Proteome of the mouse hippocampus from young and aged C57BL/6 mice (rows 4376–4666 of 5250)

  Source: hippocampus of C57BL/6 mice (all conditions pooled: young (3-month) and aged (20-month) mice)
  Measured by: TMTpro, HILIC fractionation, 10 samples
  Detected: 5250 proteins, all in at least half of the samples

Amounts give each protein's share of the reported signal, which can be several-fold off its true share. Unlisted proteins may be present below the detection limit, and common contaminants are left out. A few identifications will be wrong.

  Itih3, Inter-alpha-trypsin inhibitor heavy chain H3  21 ppm
  Atg2a, Autophagy-related protein 2 homolog A  21 ppm
  Rnf25, E3 ubiquitin-protein ligase RNF25  21 ppm
  Clns1a, Methylosome subunit pICln  21 ppm
  Maged2, Melanoma-associated antigen D1  21 ppm
  Bmerb1, bMERB domain-containing protein 1  21 ppm
  Sra1, Steroid receptor RNA activator 1  21 ppm
  Wdr24, GATOR2 complex protein WDR24  21 ppm
  Npepl1, Probable aminopeptidase NPEPL1  21 ppm
  Mkrn2, E3 ubiquitin-protein ligase makorin-2  21 ppm
  Rasgrp1, RAS guanyl-releasing protein 1  21 ppm
  Tdrd3, Tudor domain-containing protein 3  21 ppm
  Use1, Vesicle transport protein USE1  21 ppm
  Bin2, Bridging integrator 2  21 ppm
  Eef1akmt1, EEF1A lysine methyltransferase 1  21 ppm
  Ptpn2, Tyrosine-protein phosphatase non-receptor type 2  21 ppm
  Safb2, Scaffold attachment factor B2  21 ppm
  Timp2, Metalloproteinase inhibitor 2  21 ppm
  Ttc38, Tetratricopeptide repeat protein 38  21 ppm
  Mvb12a, Multivesicular body subunit 12A  21 ppm
  Prpsap1, Phosphoribosyl pyrophosphate synthase-associated protein 1  21 ppm
  Aamp, Angio-associated migratory cell protein  21 ppm
  Wdr6, tRNA (34-2'-O)-methyltransferase regulator WDR6  21 ppm
  Hdhd3, Haloacid dehalogenase-like hydrolase domain-containing protein 3  21 ppm
  Rcc1, Regulator of chromosome condensation  21 ppm
  Cnot7, CCR4-NOT transcription complex subunit 7  21 ppm
  Aox1, Aldehyde oxidase 1  21 ppm
  Rbm4/Rbm4b, RNA-binding protein 4  21 ppm
  Igsf9b, Protein turtle homolog B  21 ppm
  Jakmip3, Janus kinase and microtubule-interacting protein 3  21 ppm
  Mlst8, Target of rapamycin complex subunit LST8  20 ppm
  Grm8, Metabotropic glutamate receptor 8  20 ppm
  Larp6, La-related protein 6  20 ppm
  Ube2j1, Ubiquitin-conjugating enzyme E2 J1  20 ppm
  Mrps2, Small ribosomal subunit protein uS2m  20 ppm
  Ttl, Tubulin--tyrosine ligase  20 ppm
  Tnfrsf21, Tumor necrosis factor receptor superfamily member 21  20 ppm
  Usp46, Ubiquitin carboxyl-terminal hydrolase 46  20 ppm
  Nlgn1, Neuroligin-1  20 ppm
  Q91WE4, UPF0729 protein C18orf32 homolog  20 ppm
  Ppp1r8, Nuclear inhibitor of protein phosphatase 1  20 ppm
  Tatdn1, Deoxyribonuclease TATDN1  20 ppm
  Ttc5, Tetratricopeptide repeat protein 5  20 ppm
  Rbbp6, E3 ubiquitin-protein ligase RBBP6  20 ppm
  Mrpl32, Large ribosomal subunit protein bL32m  20 ppm
  Dpm1, Dolichol-phosphate mannosyltransferase subunit 1  20 ppm
  Prkci, Protein kinase C iota type  20 ppm
  Mrps12, Small ribosomal subunit protein uS12m  20 ppm
  Gpld1, Phosphatidylinositol-glycan-specific phospholipase D  20 ppm
  Emc3, ER membrane protein complex subunit 3  20 ppm
  Coa7, Cytochrome c oxidase assembly factor 7  20 ppm
  Ppox, Protoporphyrinogen oxidase  20 ppm
  Lipe, Hormone-sensitive lipase  20 ppm
  Dcaf6, DDB1- and CUL4-associated factor 6  20 ppm
  Ptpn9, Tyrosine-protein phosphatase non-receptor type 9  20 ppm
  Iglon5, IgLON family member 5  20 ppm
  Plekhm2, Pleckstrin homology domain-containing family M member 2  20 ppm
  Vrk1, Serine/threonine-protein kinase VRK1  20 ppm
  Clic1, Chloride intracellular channel protein 1  20 ppm
  Anp32b, Acidic leucine-rich nuclear phosphoprotein 32 family member B  20 ppm
  Yod1, Ubiquitin thioesterase OTU1  20 ppm
  Ptrh2, Peptidyl-tRNA hydrolase 2, mitochondrial  20 ppm
  Slco1c1, Solute carrier organic anion transporter family member 1C1  20 ppm
  Tmub1, Transmembrane and ubiquitin-like domain-containing protein 1  20 ppm
  Map3k7, Mitogen-activated protein kinase kinase kinase 7  20 ppm
  Klhl22, Kelch-like protein 22  20 ppm
  Cntn4, Contactin-4  20 ppm
  Zfr2, Zinc finger RNA binding protein 2  20 ppm
  Stx5, Syntaxin-5  20 ppm
  Sh3rf1, E3 ubiquitin-protein ligase SH3RF1  20 ppm
  Mars2, Methionine--tRNA ligase, mitochondrial  20 ppm
  Larp4b, La-related protein 4B  20 ppm
  B3gat3, Galactosylgalactosylxylosylprotein 3-beta-glucuronosyltransferase 3  20 ppm
  Tmt1a, Methyltransferase like 7A1  20 ppm
  Tor1a, Torsin-1A  20 ppm
  Ctbs, Di-N-acetylchitobiase  20 ppm
  Xkr4, XK-related protein 4  20 ppm
  Lum, Lumican  20 ppm
  Tmem214, Transmembrane protein 214  20 ppm
  Trappc2l, Trafficking protein particle complex subunit 2-like protein  20 ppm
  Pgam2, Phosphoglycerate mutase 2  20 ppm
  Itpk1, Inositol-tetrakisphosphate 1-kinase  20 ppm
  Cdh9, Cadherin-9  20 ppm
  Sephs2, Selenide, water dikinase 2  20 ppm
  Matn4, Matrilin-4  20 ppm
  Slc4a1, Band 3 anion transport protein  20 ppm
  Nat8l, N-acetylaspartate synthetase  20 ppm
  Rln3, Relaxin-3  20 ppm
  Mtpap, Poly(A) RNA polymerase, mitochondrial  19 ppm
  Lrrc73, Leucine-rich repeat-containing protein 73  19 ppm
  Hddc2, 5'-deoxynucleotidase HDDC2  19 ppm
  Unc5a, Netrin receptor UNC5A  19 ppm
  Ube2f/Ube2fb, NEDD8-conjugating enzyme UBE2F  19 ppm
  Plppr1, Phospholipid phosphatase-related protein type 1  19 ppm
  Pmch, Pro-MCH  19 ppm
  Riox1, Ribosomal oxygenase 1  19 ppm
  Gne, Bifunctional UDP-N-acetylglucosamine 2-epimerase/N-acetylmannosamine kinase  19 ppm
  Gstm2, Glutathione S-transferase Mu 2  19 ppm
  Slitrk3, SLIT and NTRK-like protein 3  19 ppm
  Eif6, Eukaryotic translation initiation factor 6  19 ppm
  Plekha7, Pleckstrin homology domain-containing family A member 7  19 ppm
  Unc80, Protein unc-80 homolog  19 ppm
  Phospho1, Phosphoethanolamine/phosphocholine phosphatase  19 ppm
  Fhit, Bis(5'-adenosyl)-triphosphatase  19 ppm
  Tmf1, TATA element modulatory factor  19 ppm
  Cdk9, Cyclin-dependent kinase 9  19 ppm
  Naa12, N-terminal amino-acid N(alpha)-acetyltransferase NatA  19 ppm
  Gusb, Beta-glucuronidase  19 ppm
  Tmem151a/Tmem151b, Transmembrane protein 151A  19 ppm
  Ldah, Lipid droplet-associated hydrolase  19 ppm
  Amacr, Alpha-methylacyl-CoA racemase  19 ppm
  Ggact, Gamma-glutamylaminecyclotransferase  19 ppm
  Epg5, Ectopic P granules protein 5 homolog  19 ppm
  Ssu72, RNA polymerase II subunit A C-terminal domain phosphatase SSU72  19 ppm
  Tax1bp3, Tax1-binding protein 3  19 ppm
  Bola3, BolA-like protein 3  19 ppm
  Vamp7, Vesicle-associated membrane protein 7  19 ppm
  Arrb2, Beta-arrestin-2  19 ppm
  Sirt5, NAD-dependent protein deacylase sirtuin-5, mitochondrial  19 ppm
  Ube2a, Ubiquitin-conjugating enzyme E2 A  19 ppm
  Lpp, Lipoma-preferred partner homolog  19 ppm
  Ankrd34b, Ankyrin repeat domain-containing protein 34B  19 ppm
  Tusc3, Dolichyl-diphosphooligosaccharide--protein glycosyltransferase subunit TUSC3  19 ppm
  Kcna6, Potassium voltage-gated channel subfamily A member 6  19 ppm
  Sars2, Serine--tRNA ligase, mitochondrial  19 ppm
  Nsdhl, Sterol-4-alpha-carboxylate 3-dehydrogenase, decarboxylating  19 ppm
  Rpl22l1, Ribosomal protein eL22-like 1  19 ppm
  Pcid2, PCI domain-containing protein 2  19 ppm
  Adgra1, Adhesion G protein-coupled receptor A1  19 ppm
  Pom121, Nuclear envelope pore membrane protein POM 121  19 ppm
  Zap70, Tyrosine-protein kinase ZAP-70  19 ppm
  Mtif2, Translation initiation factor IF-2, mitochondrial  19 ppm
  Ccdc50, Coiled-coil domain-containing protein 50  19 ppm
  Dnajb12, DnaJ homolog subfamily B member 12  19 ppm
  Strada, STE20-related kinase adapter protein alpha  19 ppm
  Cdk11b, Cyclin-dependent kinase 11B  19 ppm
  Gtf3c4, General transcription factor 3C polypeptide 4  19 ppm
  Il18, Interleukin-18  19 ppm
  Kcnb1, Potassium voltage-gated channel subfamily B member 1  19 ppm
  Bbs1, BBSome complex member BBS1  19 ppm
  Ccdc166, 2410075B13Rik protein  19 ppm
  Dpy30, Protein dpy-30 homolog  19 ppm
  Bad, Bcl2-associated agonist of cell death  19 ppm
  Cpq, Carboxypeptidase Q  19 ppm
  Lrrc8d, Volume-regulated anion channel subunit LRRC8D  19 ppm
  Kif3c, Kinesin-like protein KIF3C  19 ppm
  Srek1, Splicing regulatory glutamine/lysine-rich protein 1  18 ppm
  Ntng2, Netrin-G2  18 ppm
  Ankle2, Ankyrin repeat and LEM domain-containing protein 2  18 ppm
  Mical1, [F-actin]-monooxygenase MICAL1  18 ppm
  Ccdc12, Coiled-coil domain-containing protein 12  18 ppm
  Mrpl4, Large ribosomal subunit protein uL4m  18 ppm
  Letmd1, LETM1 domain-containing protein 1  18 ppm
  Lrfn2, Leucine-rich repeat and fibronectin type-III domain-containing protein 2  18 ppm
  Bdnf, Neurotrophic factor BDNF precursor form  18 ppm
  Slitrk2, SLIT and NTRK-like protein 2  18 ppm
  Atp11c, Phospholipid-transporting ATPase 11C  18 ppm
  Tspan14, Tetraspanin-14  18 ppm
  Rps26, Small ribosomal subunit protein eS26  18 ppm
  Fastkd2, FAST kinase domain-containing protein 2, mitochondrial  18 ppm
  Top3b, DNA topoisomerase 3-beta-1  18 ppm
  Matk, Megakaryocyte-associated tyrosine-protein kinase  18 ppm
  Atp6v1g1, V-type proton ATPase subunit G 1  18 ppm
  Parp14, Protein mono-ADP-ribosyltransferase PARP14  18 ppm
  Kctd10, BTB/POZ domain-containing adapter for CUL3-mediated RhoA degradation protein 3  18 ppm
  Rnf40, E3 ubiquitin-protein ligase BRE1B  18 ppm
  Fam110b, Protein FAM110B  18 ppm
  Lrfn1, Leucine-rich repeat and fibronectin type III domain-containing protein 1  18 ppm
  Tex264, Testis-expressed protein 264 homolog  18 ppm
  Ptgfrn, Prostaglandin F2 receptor negative regulator  18 ppm
  Mrps34, Small ribosomal subunit protein mS34  18 ppm
  Pik3c2a, Phosphatidylinositol 4-phosphate 3-kinase C2 domain-containing subunit alpha  18 ppm
  Ca5b, Carbonic anhydrase 5B, mitochondrial  18 ppm
  Entpd5, Ectonucleoside triphosphate diphosphohydrolase 5  18 ppm
  Kazn, Kazrin  18 ppm
  Pgs1, CDP-diacylglycerol--glycerol-3-phosphate 3-phosphatidyltransferase, mitochondrial  18 ppm
  Cnnm2, Metal transporter CNNM2  18 ppm
  Nrip2, Nuclear receptor-interacting protein 2  18 ppm
  Gucy1a1, Guanylate cyclase soluble subunit alpha-1  18 ppm
  Slirp, SRA stem-loop-interacting RNA-binding protein, mitochondrial  18 ppm
  Rbm6, RNA binding motif protein 6  18 ppm
  Flywch1, FLYWCH-type zinc finger-containing protein 1  18 ppm
  Apip, Methylthioribulose-1-phosphate dehydratase  18 ppm
  Q6PIU9, Uncharacterized protein FLJ45252 homolog  18 ppm
  Dennd11, DENN domain-containing protein 11  18 ppm
  Senp7, Sentrin-specific protease 7  18 ppm
  Rtn4rl2, Reticulon-4 receptor-like 2  18 ppm
  Isoc1, Isochorismatase domain-containing protein 1  18 ppm
  Fxn, Frataxin, mitochondrial  18 ppm
  Ddx19b, RNA helicase  18 ppm
  Prmt7, Protein arginine N-methyltransferase 7  18 ppm
  Leo1, RNA polymerase-associated protein LEO1  18 ppm
  Cdk5r2, Cyclin-dependent kinase 5 activator 2  17 ppm
  Mboat7, Membrane-bound acylglycerophosphatidylinositol O-acyltransferase MBOAT7  17 ppm
  Stx17, Syntaxin-17  17 ppm
  Abca2, ATP-binding cassette sub-family A member 2  17 ppm
  Xpnpep3, Xaa-Pro aminopeptidase 3  17 ppm
  Zfyve9, Zinc finger FYVE domain-containing protein  17 ppm
  Gabrd, Gamma-aminobutyric acid receptor subunit delta  17 ppm
  Dennd4b, DENN domain-containing protein 4B  17 ppm
  Lsp1, Lymphocyte-specific protein 1  17 ppm
  Stard3nl, STARD3 N-terminal-like protein  17 ppm
  Slc31a1, High affinity copper uptake protein 1  17 ppm
  Cdc73, Parafibromin  17 ppm
  Ttyh3, Protein tweety homolog 3  17 ppm
  Sugp1, SURP and G-patch domain-containing protein 1  17 ppm
  Clec16a, Protein CLEC16A  17 ppm
  Kbtbd2, Kelch repeat and BTB domain-containing protein 2  17 ppm
  Capn7, Calpain-7  17 ppm
  Dkk3, Dickkopf-related protein 3  17 ppm
  Septin10, Septin-10  17 ppm
  Nenf, Neudesin  17 ppm
  Kirrel3, Kin of IRRE-like protein 3  17 ppm
  Q3TQI7, Splicing factor C9orf78 homolog  17 ppm
  Grid2, Glutamate receptor ionotropic, delta-2  17 ppm
  Abhd3, Phospholipase ABHD3  17 ppm
  Kbtbd3, Kelch repeat and BTB domain-containing protein 3  17 ppm
  Pald1, Paladin  17 ppm
  Fgfr1op2, FGFR1 oncogene partner 2 homolog  17 ppm
  Rabl3, Rab-like protein 3  17 ppm
  Fkbpl, FK506-binding protein-like  17 ppm
  Spin1, Spindlin-1  17 ppm
  Ap1ar, Adaptor-related protein complex 1 associated regulatory protein  17 ppm
  C1qtnf4, Complement C1q tumor necrosis factor-related protein 4  17 ppm
  Pik3cb, Phosphatidylinositol 4,5-bisphosphate 3-kinase catalytic subunit beta isoform  17 ppm
  Nol3, Nucleolar protein 3  17 ppm
  Mmp17, Matrix metalloproteinase-17  17 ppm
  Nckap1l, Nck-associated protein 1-like  17 ppm
  Dazap1, DAZ-associated protein 1  17 ppm
  Slc16a2, Monocarboxylate transporter 8  17 ppm
  Kctd2, BTB/POZ domain-containing protein KCTD2  17 ppm
  Cog5, Conserved oligomeric Golgi complex subunit 5  17 ppm
  Dhx38, Pre-mRNA-splicing factor ATP-dependent RNA helicase PRP16  17 ppm
  Mrpl49, Large ribosomal subunit protein mL49  17 ppm
  Slc24a3, Sodium/potassium/calcium exchanger 3  17 ppm
  Nup43, Nucleoporin Nup43  17 ppm
  Npl, N-acetylneuraminate lyase  17 ppm
  Lrrc20, Leucine-rich repeat-containing protein 20  17 ppm
  Tcaf1, TRPM8 channel-associated factor 1  17 ppm
  Dvl3, Segment polarity protein dishevelled homolog DVL-3  17 ppm
  Brap, BRCA1-associated protein  17 ppm
  Nanp, N-acylneuraminate-9-phosphatase  17 ppm
  Ilvbl, 2-hydroxyacyl-CoA lyase 2  17 ppm
  Abcd2, ATP-binding cassette sub-family D member 2  17 ppm
  Ppil4, Peptidyl-prolyl cis-trans isomerase-like 4  17 ppm
  Exosc2, Exosome complex component RRP4  17 ppm
  Pid1, PTB-containing, cubilin and LRP1-interacting protein  17 ppm
  Serpina3n, Serine protease inhibitor A3N  17 ppm
  Inpp5k, Inositol polyphosphate 5-phosphatase K  17 ppm
  Smg5, Nonsense-mediated mRNA decay factor SMG5  17 ppm
  Prkg1, cGMP-dependent protein kinase 1  17 ppm
  Ccdc186, Coiled-coil domain-containing protein 186  17 ppm
  Amot, Angiomotin  17 ppm
  Dus3l, tRNA-dihydrouridine(47) synthase [NAD(P)(+)]-like  17 ppm
  Etnk1, Ethanolamine kinase 1  17 ppm
  Pcdh17, Protocadherin 17  17 ppm
  Zbtb18, Zinc finger and BTB domain-containing protein 18  17 ppm
  Cpsf3, Cleavage and polyadenylation specificity factor subunit 3  17 ppm
  Cuedc2, CUE domain-containing protein 2  17 ppm
  Coch, Cochlin  16 ppm
  Smim18, Small integral membrane protein 18  16 ppm
  Zc3h11a, Zinc finger CCCH domain-containing protein 11A  16 ppm
  Ptprf, Receptor-type tyrosine-protein phosphatase F  16 ppm
  Dnah3, Dynein axonemal heavy chain 3  16 ppm
  Sez6, Seizure protein 6  16 ppm
  Ikbkg, NF-kappa-B essential modulator  16 ppm
  Xpot, Exportin-T  16 ppm
  Cmtm4, CKLF-like MARVEL transmembrane domain-containing protein 4  16 ppm
  Phf20l1, PHD finger protein 20-like protein 1  16 ppm
  Tmem222, Transmembrane protein 222  16 ppm
  Man2a2, Alpha-mannosidase 2x  16 ppm
  Creb1, Cyclic AMP-responsive element-binding protein 1  16 ppm
  Dop1a, Protein DOP1A  16 ppm
  Efnb2, Ephrin-B2  16 ppm
  2310061I04Rik, RIKEN cDNA 2310061I04 gene  16 ppm
  Cdk18, Cyclin-dependent kinase 18  16 ppm
  Rdh11, Retinol dehydrogenase 11  16 ppm
  Sec23b, Protein transport protein Sec23B  16 ppm
  Bid, BH3-interacting domain death agonist  16 ppm
  Dmap1, DNA methyltransferase 1-associated protein 1  16 ppm
  Pde4dip, Myomegalin  16 ppm
  Ano3, Anoctamin-3  16 ppm
  Poldip3, Polymerase delta-interacting protein 3  16 ppm
  Creg2, Protein CREG2  16 ppm
  Scly, Selenocysteine lyase  16 ppm
  Rhbdd2, Rhomboid domain-containing protein 2  16 ppm
  Tor1aip1, Torsin-1A-interacting protein 1  16 ppm
  Asphd2, Aspartate beta-hydroxylase domain-containing protein 2  16 ppm
  Rapgefl1, Rap guanine nucleotide exchange factor-like 1  16 ppm
  Dnah10, Dynein, axonemal, heavy chain 10  16 ppm
  Dlg5, Disks large homolog 5  16 ppm